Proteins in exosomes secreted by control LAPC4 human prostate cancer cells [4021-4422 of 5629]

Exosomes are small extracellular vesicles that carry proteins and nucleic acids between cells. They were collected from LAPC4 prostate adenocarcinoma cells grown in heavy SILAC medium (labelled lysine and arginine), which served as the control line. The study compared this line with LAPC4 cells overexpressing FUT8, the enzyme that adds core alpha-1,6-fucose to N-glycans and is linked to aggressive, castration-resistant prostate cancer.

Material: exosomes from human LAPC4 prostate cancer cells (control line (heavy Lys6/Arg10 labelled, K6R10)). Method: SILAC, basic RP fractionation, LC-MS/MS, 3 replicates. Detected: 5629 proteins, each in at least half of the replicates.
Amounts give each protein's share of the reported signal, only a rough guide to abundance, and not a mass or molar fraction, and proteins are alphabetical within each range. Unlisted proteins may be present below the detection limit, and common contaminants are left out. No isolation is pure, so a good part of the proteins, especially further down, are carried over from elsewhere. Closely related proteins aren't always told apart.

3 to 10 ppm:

| Gene name | Protein name |
| --- | --- |
| ABCA8 | ABC-type organic anion transporter ABCA8 |
| ABHD17B | Alpha/beta hydrolase domain-containing protein 17B |
| ABI3BP | Target of Nesh-SH3 |
| ABL2 | Tyrosine-protein kinase ABL2 |
| ACP3 | Prostatic acid phosphatase |
| ACTR10 | Actin-related protein 10 |
| ACTR1B | Beta-centractin |
| ACYP1 | Acylphosphatase-1 |
| AFG2A | ATPase family gene 2 protein homolog A |
| AGPAT4 | 1-acyl-sn-glycerol-3-phosphate acyltransferase delta |
| AKT3 | RAC-gamma serine/threonine-protein kinase |
| ALDH1A1 | Aldehyde dehydrogenase 1A1 |
| ALG13 | UDP-N-acetylglucosamine transferase subunit ALG13 |
| ALS2 | Alsin |
| ANK1 | Ankyrin-1 |
| ANKH | Mineralization regulator ANKH |
| ANKRD54 | Ankyrin repeat domain-containing protein 54 |
| ANKS1A | Ankyrin repeat and SAM domain-containing protein 1A |
| AP1S2 | AP-1 complex subunit sigma-2 |
| APBB1 | Amyloid beta precursor protein binding family B member 1 |
| APOBEC3F | DNA dC->dU-editing enzyme APOBEC-3F |
| APOOL | MICOS complex subunit MIC27 |
| AQR | RNA helicase aquarius |
| ARHGAP22 | Rho GTPase-activating protein 22 |
| ARHGAP45 | Rho GTPase-activating protein 45 |
| ARHGEF12 | Rho guanine nucleotide exchange factor 12 |
| ARHGEF39 | Rho guanine nucleotide exchange factor 39 |
| ARL6 | ADP-ribosylation factor-like protein 6 |
| ARMC1 | Armadillo repeat-containing protein 1 |
| ASCC2 | Activating signal cointegrator 1 complex subunit 2 |
| ASF1B | Histone chaperone ASF1B |
| ASIC1 | Acid-sensing ion channel 1 |
| ASL | Argininosuccinate lyase |
| ASMTL | Probable bifunctional dTTP/UTP pyrophosphatase/methyltransferase protein |
| ATG3 | Ubiquitin-like-conjugating enzyme ATG3 |
| ATP6V1F | V-type proton ATPase subunit F |
| ATP9B | Probable phospholipid-transporting ATPase IIB |
| ATXN7L3B | Ataxin-7-like protein 3B |
| AUP1 | Lipid droplet-regulating VLDL assembly factor AUP1 |
| B4GALT5 | Beta-1,4-galactosyltransferase 5 |
| BAZ2A | Bromodomain adjacent to zinc finger domain protein 2A |
| BCL10 | B-cell lymphoma/leukemia 10 |
| BLOC1S2 | Biogenesis of lysosome-related organelles complex 1 subunit 2 |
| BLOC1S5 | Biogenesis of lysosome-related organelles complex 1 subunit 5 |
| C11orf96 | Uncharacterized protein C11orf96 |
| CABLES2 | CDK5 and ABL1 enzyme substrate 2 |
| CALHM5 | Calcium homeostasis modulator protein 5 |
| CASP6 | Caspase-6 |
| CCDC93 | Coiled-coil domain-containing protein 93 |
| CCDC97 | Coiled-coil domain-containing protein 97 |
| CD36 | Platelet glycoprotein 4 |
| CD70 | CD70 antigen |
| CDCA8 | Borealin |
| CDK9 | Cyclin-dependent kinase 9 |
| CENPM | Centromere protein M |
| CENPU | Centromere protein U |
| CGGBP1 | CGG triplet repeat-binding protein 1 |
| CHD1L | Chromodomain-helicase-DNA-binding protein 1-like |
| CHKA | Choline kinase alpha |
| CHML | Rab proteins geranylgeranyltransferase component A 2 |
| CLGN | Calmegin |
| CLPTM1 | Putative lipid scramblase CLPTM1 |
| CMIP | C-Maf-inducing protein |
| CNNM2 | Metal transporter CNNM2 |
| COA1 | Cytochrome c oxidase assembly factor 1 homolog |
| COG5 | Conserved oligomeric Golgi complex subunit 5 |
| COL21A1 | Collagen alpha-1(XXI) chain |
| COL4A5 | Collagen alpha-5(IV) chain |
| COL6A6 | Collagen alpha-6(VI) chain |
| COX11 | Cytochrome c oxidase assembly protein COX11, mitochondrial |
| COX6B1 | Cytochrome c oxidase subunit 6B1 |
| CPS1 | Carbamoyl-phosphate synthase [ammonia], mitochondrial |
| CRIP2 | Cysteine-rich protein 2 |
| CRLF1 | Cytokine receptor-like factor 1 |
| CSTF3 | Cleavage stimulation factor subunit 3 |
| CTSZ | Cathepsin Z |
| CUL7 | Cullin-7 |
| CYP20A1 | Cytochrome P450 20A1 |
| DCAF8 | DDB1- and CUL4-associated factor 8 |
| DCBLD2 | Discoidin, CUB and LCCL domain-containing protein 2 |
| DCP2 | m7GpppN-mRNA hydrolase |
| DCUN1D1 | DCN1-like protein 1 |
| DDRGK1 | DDRGK domain-containing protein 1 |
| DDX49 | Probable ATP-dependent RNA helicase DDX49 |
| DENND10/DENND10P1 | DENN domain-containing protein 10 |
| DEPDC1B | DEP domain-containing protein 1B |
| DGUOK | Deoxyguanosine kinase, mitochondrial |
| DHCR24 | Delta(24)-sterol reductase |
| DHRS11 | Dehydrogenase/reductase SDR family member 11 |
| DHRS7B | Dehydrogenase/reductase SDR family member 7B |
| DHX8 | ATP-dependent RNA helicase DHX8 |
| DIP2C | Disco-interacting protein 2 homolog C |
| DLG5 | Disks large homolog 5 |
| DLGAP4 | Disks large-associated protein 4 |
| DMWD | Dystrophia myotonica WD repeat-containing protein |
| DNMT3A | DNA (cytosine-5)-methyltransferase 3A |
| DOP1B | Protein DOP1B |
| DPY30 | Protein dpy-30 homolog |
| DR1 | Protein Dr1 |
| DYNLT1 | Dynein light chain Tctex-type 1 |
| EHMT1 | Histone-lysine N-methyltransferase EHMT1 |
| EIF2D | Eukaryotic translation initiation factor 2D |
| EIPR1 | EARP and GARP complex-interacting protein 1 |
| EP300 | Histone acetyltransferase p300 |
| EPB41L4B | Band 4.1-like protein 4B |
| ESPNL | Espin-like protein |
| EXD2 | Exonuclease 3'-5' domain-containing protein 2 |
| EXOSC6 | Exosome complex component MTR3 |
| EXOSC8 | Exosome complex component RRP43 |
| EXOSC9 | Exosome complex component RRP45 |
| FAM171B | Protein FAM171B |
| FAT3 | Protocadherin Fat 3 |
| FBLIM1 | Filamin-binding LIM protein 1 |
| FBN2 | Fibrillin-2 |
| FBP1 | Fructose-1,6-bisphosphatase 1 |
| FBXO7 | F-box only protein 7 |
| FCHSD2 | F-BAR and double SH3 domains protein 2 |
| FIS1 | Mitochondrial fission 1 protein |
| FKRP | Ribitol 5-phosphate transferase FKRP |
| FOCAD | Focadhesin |
| FREM2 | FRAS1-related extracellular matrix protein 2 |
| FSD1 | Fibronectin type III and SPRY domain-containing protein 1 |
| FTSJ1 | tRNA (cytidine(32)/guanosine(34)-2'-O)-methyltransferase |
| FXN | Frataxin, mitochondrial |
| FZD6 | Frizzled-6 |
| GABARAPL2 | Gamma-aminobutyric acid receptor-associated protein-like 2 |
| GATAD2B | Transcriptional repressor p66-beta |
| GCA | Grancalcin |
| GFPT2 | Glutamine--fructose-6-phosphate aminotransferase [isomerizing] 2 |
| GFRA2 | GDNF family receptor alpha-2 |
| GGA3 | ADP-ribosylation factor-binding protein GGA3 |
| GID8 | Glucose-induced degradation protein 8 homolog |
| GIGYF2 | GRB10-interacting GYF protein 2 |
| GLB1L2 | Beta-galactosidase-1-like protein 2 |
| GLTP | Glycolipid transfer protein |
| GLYR1 | Cytokine-like nuclear factor N-PAC |
| GNB1L | Guanine nucleotide-binding protein subunit beta-like protein 1 |
| GNL3L | Guanine nucleotide-binding protein-like 3-like protein |
| GOLM2 | Protein GOLM2 |
| GPN1 | GPN-loop GTPase 1 |
| GPRIN3 | G protein-regulated inducer of neurite outgrowth 3 |
| GPT2 | Alanine aminotransferase 2 |
| GRN | Progranulin |
| GSPT2 | Eukaryotic peptide chain release factor GTP-binding subunit ERF3B |
| GTF2H4 | General transcription factor IIH subunit 4 |
| GULP1 | PTB domain-containing engulfment adapter protein 1 |
| HAL | Histidine ammonia-lyase |
| HDHD2 | Haloacid dehalogenase-like hydrolase domain-containing protein 2 |
| HEATR3 | HEAT repeat-containing protein 3 |
| HEATR6 | HEAT repeat-containing protein 6 |
| HERC4 | Probable E3 ubiquitin-protein ligase HERC4 |
| HGH1 | Protein HGH1 homolog |
| HPS6 | BLOC-2 complex member HPS6 |
| HSPA12A | Heat shock 70 kDa protein 12A |
| IL10RB | Interleukin-10 receptor subunit beta |
| INPP4A | Inositol polyphosphate-4-phosphatase type I A |
| INTS7 | Integrator complex subunit 7 |
| IRS2 | Insulin receptor substrate 2 |
| ITGB2 | Integrin beta-2 |
| JTB | Protein JTB |
| JUN | Transcription factor Jun |
| KCTD5 | BTB/POZ domain-containing protein KCTD5 |
| KDM2A | Lysine-specific demethylase 2A |
| KIF3B | Kinesin-like protein KIF3B |
| KIF5C | Kinesin heavy chain isoform 5C |
| KLHL15 | Kelch-like protein 15 |
| LAMTOR5 | Ragulator complex protein LAMTOR5 |
| LARP4B | La-related protein 4B |
| LENG8 | Leukocyte receptor cluster member 8 |
| LGI2 | Leucine-rich repeat LGI family member 2 |
| LIMK2 | LIM domain kinase 2 |
| LIPT2 | Octanoyl-[acyl-carrier-protein]:protein N-octanoyltransferase LIPT2, mitochondrial |
| LPP | Lipoma-preferred partner |
| LRP6 | Low-density lipoprotein receptor-related protein 6 |
| LRRC8D | Volume-regulated anion channel subunit LRRC8D |
| LRRFIP1 | Leucine-rich repeat flightless-interacting protein 1 |
| LSM1 | U6 snRNA-associated Sm-like protein LSm1 |
| LSM14B | Protein LSM14 homolog B |
| LSM8 | U6 snRNA-associated Sm-like protein LSm8 |
| MACO1 | Macoilin |
| MADD | MAP kinase-activating death domain protein |
| MAEA | E3 ubiquitin-protein transferase MAEA |
| MAPKAPK2 | MAP kinase-activated protein kinase 2 |
| MARS2 | Methionine--tRNA ligase, mitochondrial |
| MASP1 | Mannan-binding lectin serine protease 1 |
| MAZ | Myc-associated zinc finger protein |
| MECP2 | Methyl-CpG-binding protein 2 |
| MED1 | Mediator of RNA polymerase II transcription subunit 1 |
| MED16 | Mediator of RNA polymerase II transcription subunit 16 |
| MED17 | Mediator of RNA polymerase II transcription subunit 17 |
| MED30 | Mediator of RNA polymerase II transcription subunit 30 |
| MEPCE | 7SK snRNA methylphosphate capping enzyme |
| METTL2B/METTL2A | tRNA N(3)-cytidine methyltransferase METTL2B |
| MFAP3/MFAP3L | Microfibril-associated glycoprotein 3 |
| MGAT1 | Alpha-1,3-mannosyl-glycoprotein 2-beta-N-acetylglucosaminyltransferase |
| MIA2 | Melanoma inhibitory activity protein 2 |
| MIEN1 | Migration and invasion enhancer 1 |
| MKLN1 | Muskelin |
| MLF2 | Myeloid leukemia factor 2 |
| MMP15 | Matrix metalloproteinase-15 |
| MOB3A | MOB kinase activator 3A |
| MOCS2 | Molybdopterin synthase sulfur carrier subunit |
| MPDU1 | Mannose-P-dolichol utilization defect 1 protein |
| MRPL33 | Large ribosomal subunit protein bL33m |
| MRPS33 | Small ribosomal subunit protein mS33 |
| MTA3 | Metastasis-associated protein MTA3 |
| MTDH | Protein LYRIC |
| MTERF4 | Transcription termination factor 4, mitochondrial |
| MTG1 | Mitochondrial ribosome-associated GTPase 1 |
| MTMR3 | Phosphatidylinositol-3,5-bisphosphate 3-phosphatase MTMR3 |
| MTX3 | Metaxin-3 |
| MVP | Major vault protein |
| MYADM | Myeloid-associated differentiation marker |
| MYO1G | Unconventional myosin-Ig |
| NAA40 | N-alpha-acetyltransferase 40 |
| NACC1 | Nucleus accumbens-associated protein 1 |
| NCOA5 | Nuclear receptor coactivator 5 |
| NDC80 | Kinetochore protein NDC80 homolog |
| NDUFA7 | NADH dehydrogenase [ubiquinone] 1 alpha subcomplex subunit 7 |
| NDUFAF8 | NADH dehydrogenase [ubiquinone] 1 alpha subcomplex assembly factor 8 |
| NECAP1 | Adaptin ear-binding coat-associated protein 1 |
| NFKB2 | Nuclear factor NF-kappa-B p100 subunit |
| NGDN | Neuroguidin |
| NME7 | Nucleoside diphosphate kinase homolog 7 |
| NOA1 | Nitric oxide-associated protein 1 |
| NSMCE2 | E3 SUMO-protein ligase NSE2 |
| NT5E | 5'-nucleotidase |
| NUB1 | NEDD8 ultimate buster 1 |
| NUBPL | Iron-sulfur cluster transfer protein NUBPL |
| NUP88 | Nuclear pore complex protein Nup88 |
| ORM1 | Alpha-1-acid glycoprotein 1 |
| OS9 | Protein OS-9 |
| OSBPL11 | Oxysterol-binding protein-related protein 11 |
| OTUD4 | OTU domain-containing protein 4 |
| OTUD6B | Deubiquitinase OTUD6B |
| OTUD7B | OTU domain-containing protein 7B |
| OVCA2 | Esterase OVCA2 |
| OXNAD1 | Oxidoreductase NAD-binding domain-containing protein 1 |
| P3H2 | Prolyl 3-hydroxylase 2 |
| PARG | Poly(ADP-ribose) glycohydrolase |
| PATL1 | Protein PAT1 homolog 1 |
| PBXIP1 | Pre-B-cell leukemia transcription factor-interacting protein 1 |
| PCDH7 | Protocadherin-7 |
| PCYOX1L | Prenylcysteine oxidase 1-like |
| PDCL3 | Phosducin-like protein 3 |
| PDE6D | Retinal rod rhodopsin-sensitive cGMP 3',5'-cyclic phosphodiesterase subunit delta |
| PDGFC | Platelet-derived growth factor C |
| PDLIM3 | PDZ and LIM domain protein 3 |
| PDZD8 | PDZ domain-containing protein 8 |
| PGA3/PGA5/PGA4 | Pepsin A-3 |
| PGAP6 | Post-GPI attachment to proteins factor 6 |
| PGLYRP1 | Peptidoglycan recognition protein 1 |
| PGM2L1 | Glucose 1,6-bisphosphate synthase |
| PHACTR2 | Phosphatase and actin regulator 2 |
| PIGG | GPI ethanolamine phosphate transferase 2, catalytic subunit |
| PIGO | GPI ethanolamine phosphate transferase 3, catalytic subunit |
| PIK3C3 | Phosphatidylinositol 3-kinase catalytic subunit type 3 |
| PKHD1L1 | Fibrocystin-L |
| PLCL2 | Inactive phospholipase C-like protein 2 |
| PLEK | Pleckstrin |
| PLPBP | Pyridoxal phosphate homeostasis protein |
| PLPP3 | Phospholipid phosphatase 3 |
| PNPLA4 | Patatin-like phospholipase domain-containing protein 4 |
| POLE | DNA polymerase epsilon catalytic subunit A |
| POLG2 | DNA polymerase subunit gamma-2 |
| POLR2J/POLR2J3/POLR2J2 | DNA-directed RNA polymerase II subunit RPB11-a |
| POLR3B | DNA-directed RNA polymerase III subunit RPC2 |
| PPFIA3 | Liprin-alpha-3 |
| PPM1F | Protein phosphatase 1F |
| PPP1R12C | Protein phosphatase 1 regulatory subunit 12C |
| PPP2CB | Serine/threonine-protein phosphatase 2A catalytic subunit beta isoform |
| PPP3CB | Serine/threonine-protein phosphatase 2B catalytic subunit beta isoform |
| PPP4R1 | Serine/threonine-protein phosphatase 4 regulatory subunit 1 |
| PPP6R1 | Serine/threonine-protein phosphatase 6 regulatory subunit 1 |
| PPWD1 | Peptidylprolyl isomerase domain and WD repeat-containing protein 1 |
| PRIM1 | DNA primase small subunit |
| PRKCB | Protein kinase C beta type |
| PRRC1 | Protein PRRC1 |
| PTGR2 | Prostaglandin reductase 2 |
| PTK2B | Protein-tyrosine kinase 2-beta |
| PTPN3 | Tyrosine-protein phosphatase non-receptor type 3 |
| PTPRC | Receptor-type tyrosine-protein phosphatase C |
| PTPRE | Receptor-type tyrosine-protein phosphatase epsilon |
| QRICH1 | Transcriptional regulator QRICH1 |
| QSOX1 | Sulfhydryl oxidase 1 |
| RAB33B | Ras-related protein Rab-33B |
| RAB3B | Ras-related protein Rab-3B |
| RABEP2 | Rab GTPase-binding effector protein 2 |
| RABL3 | Rab-like protein 3 |
| RALGAPB | Ral GTPase-activating protein subunit beta |
| RAPGEF1 | Rap guanine nucleotide exchange factor 1 |
| RBBP5 | Retinoblastoma-binding protein 5 |
| RBM15 | RNA-binding protein 15 |
| RBM27 | RNA-binding protein 27 |
| RCC1L | RCC1-like G exchanging factor-like protein |
| REL | Proto-oncogene c-Rel |
| RELCH | RAB11-binding protein RELCH |
| RETSAT | All-trans-retinol 13,14-reductase |
| RGS12 | Regulator of G-protein signaling 12 |
| RHOBTB3 | Rho-related BTB domain-containing protein 3 |
| RIF1 | Telomere-associated protein RIF1 |
| RMND5A | E3 ubiquitin-protein transferase RMND5A |
| RNF14 | E3 ubiquitin-protein ligase RNF14 |
| RNMT | mRNA cap guanine-N(7) methyltransferase |
| RRM2B | Ribonucleoside-diphosphate reductase subunit M2 B |
| RRP1B | Ribosomal RNA processing protein 1 homolog B |
| RTF1 | RNA polymerase-associated protein RTF1 homolog |
| RWDD1 | RWD domain-containing protein 1 |
| SAMD4B | Protein Smaug homolog 2 |
| SAP30BP | SAP30-binding protein |
| SCPEP1 | Retinoid-inducible serine carboxypeptidase |
| SCRN2 | Secernin-2 |
| SDF2L1 | Stromal cell-derived factor 2-like protein 1 |
| SDHC | Succinate dehydrogenase cytochrome b560 subunit, mitochondrial |
| SDSL | Serine dehydratase-like |
| SEC14L2 | SEC14-like protein 2 |
| SEC22A | Vesicle-trafficking protein SEC22a |
| SEC61B | Protein transport protein Sec61 subunit beta |
| SELENOI | Ethanolaminephosphotransferase 1 |
| SELENOO | Protein adenylyltransferase SelO, mitochondrial |
| SETDB1 | Histone-lysine N-methyltransferase SETDB1 |
| SF3A2 | Splicing factor 3A subunit 2 |
| SH3D19 | SH3 domain-containing protein 19 |
| SIN3A | Paired amphipathic helix protein Sin3a |
| SLC12A9 | Solute carrier family 12 member 9 |
| SLC16A3 | Monocarboxylate transporter 4 |
| SLC20A1 | Sodium-dependent phosphate transporter 1 |
| SLC20A2 | Sodium-dependent phosphate transporter 2 |
| SLC23A2 | Solute carrier family 23 member 2 |
| SLC30A5 | Proton-coupled zinc antiporter SLC30A5 |
| SLC30A6 | Zinc transporter 6 |
| SLC37A4 | Glucose-6-phosphate exchanger SLC37A4 |
| SLC38A9 | Neutral amino acid transporter 9 |
| SLC47A1 | Multidrug and toxin extrusion protein 1 |
| SLIT1 | Slit homolog 1 protein |
| SMARCD2 | SWI/SNF-related matrix-associated actin-dependent regulator of chromatin subfamily D member 2 |
| SMARCE1 | SWI/SNF-related matrix-associated actin-dependent regulator of chromatin subfamily E member 1 |
| SNRPB2 | U2 small nuclear ribonucleoprotein B'' |
| SNTA1 | Alpha-1-syntrophin |
| SORBS3 | Vinexin |
| SP140L/SP100 | Nuclear body protein SP140-like protein |
| SPEN | Msx2-interacting protein |
| SPN | Leukosialin |
| SRBD1 | S1 RNA-binding domain-containing protein 1 |
| SREK1 | Splicing regulatory glutamine/lysine-rich protein 1 |
| SRP19 | Signal recognition particle 19 kDa protein |
| SRPK2 | SRSF protein kinase 2 |
| SSU72 | RNA polymerase II subunit A C-terminal domain phosphatase SSU72 |
| STAT2 | Signal transducer and activator of transcription 2 |
| STAT6 | Signal transducer and activator of transcription 6 |
| STXBP6 | Syntaxin-binding protein 6 |
| SULT1E1 | Sulfotransferase 1E1 |
| TARS3 | Threonine--tRNA ligase 2, cytoplasmic |
| TATDN1 | Deoxyribonuclease TATDN1 |
| TBC1D4 | TBC1 domain family member 4 |
| TBCC | Tubulin-specific chaperone C |
| TCP11L1 | T-complex protein 11-like protein 1 |
| TEX2 | Testis-expressed protein 2 |
| TFPI | Tissue factor pathway inhibitor |
| TIAM2 | Rho guanine nucleotide exchange factor TIAM2 |
| TIMMDC1 | Complex I assembly factor TIMMDC1, mitochondrial |
| TLCD3A | TLC domain-containing protein 3A |
| TMED3 | Transmembrane emp24 domain-containing protein 3 |
| TMEM177 | Transmembrane protein 177 |
| TMEM179B | Transmembrane protein 179B |
| TMEM201 | Transmembrane protein 201 |
| TMEM237 | Transmembrane protein 237 |
| TMEM256 | Transmembrane protein 256 |
| TP53I11 | Tumor protein p53-inducible protein 11 |
| TRAPPC1 | Trafficking protein particle complex subunit 1 |
| TRAPPC5 | Trafficking protein particle complex subunit 5 |
| TRAPPC6B | Trafficking protein particle complex subunit 6B |
| TRIM21 | E3 ubiquitin-protein ligase TRIM21 |
| TRIM24 | Transcription intermediary factor 1-alpha |
| TTC19 | Tetratricopeptide repeat protein 19, mitochondrial |
| TUBGCP4 | Gamma-tubulin complex component 4 |
| TUBGCP5 | Gamma-tubulin complex component 5 |
| TXNDC9 | Thioredoxin domain-containing protein 9 |
| UAP1L1 | UDP-N-acetylhexosamine pyrophosphorylase-like protein 1 |
| UBE2G1 | Ubiquitin-conjugating enzyme E2 G1 |
| UBE2I | SUMO-conjugating enzyme UBC9 |
| UBE3A | Ubiquitin-protein ligase E3A |
| UBL3 | Ubiquitin-like protein 3 |
| UBL4A | Ubiquitin-like protein 4A |
| UBXN7 | UBX domain-containing protein 7 |
| UGCG | Ceramide glucosyltransferase |
| ULK3 | Serine/threonine-protein kinase ULK3 |
| URB1 | Nucleolar pre-ribosomal-associated protein 1 |
| USP19 | Ubiquitin carboxyl-terminal hydrolase 19 |
| USP48 | Ubiquitin carboxyl-terminal hydrolase 48 |
| UTP15 | U3 small nucleolar RNA-associated protein 15 homolog |
| VPS16 | Vacuolar protein sorting-associated protein 16 homolog |
| WDR19 | WD repeat-containing protein 19 |
| WDR37 | WD repeat-containing protein 37 |
| WDR44 | WD repeat-containing protein 44 |
| XRN2 | 5'-3' exoribonuclease 2 |
| YBEY | Endoribonuclease YbeY |
| ZDHHC13 | Palmitoyltransferase ZDHHC13 |
| ZNF384 | Zinc finger protein 384 |
| ZNF622 | Cytoplasmic 60S subunit biogenesis factor ZNF622 |
| ZNF638 | Zinc finger protein 638 |
| ZNF800 | Zinc finger protein 800 |